ARMT1 Damage-control phosphatase ARMT1 in Macaca fascicularis

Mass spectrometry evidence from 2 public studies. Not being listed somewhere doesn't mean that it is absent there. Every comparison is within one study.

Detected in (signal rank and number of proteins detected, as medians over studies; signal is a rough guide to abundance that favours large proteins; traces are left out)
- sperm; no. 560 of 1500 (1 study)
- cerebral cortex; no. 2300 of 5300 (1 study)
- spinal cord; no. 2400 of 5200 (1 study)